# Zea mays Subtilisin-like protease SBT1.4 (LOC100279566)

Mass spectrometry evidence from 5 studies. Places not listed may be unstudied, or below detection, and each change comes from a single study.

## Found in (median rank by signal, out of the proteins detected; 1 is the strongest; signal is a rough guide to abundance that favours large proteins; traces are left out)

• root  #430 of 1600 (2 studies, 370 to 480)
• root (Zea mays with Herbaspirillum seropedicae)  #420 of 1000 (1 study)
• leaf  #650 of 1500 (3 studies, 450 to 910)

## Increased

• leaves of popcorn inbred line P2 (high nitrogen use efficiency) at V6 stage | low nitrogen (10% N) vs high nitrogen (100% N) | 1.6× (n=3)

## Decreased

• leaves of popcorn maize seedlings of the osmotic-tolerant inbred line 1824-2 | PEG osmotic stress vs control in tolerant line | 1.7× (n=3)
• leaves of popcorn maize seedlings of the osmotic-sensitive inbred line 1877-3 | PEG osmotic stress vs control in sensitive line | 2.4× (n=3)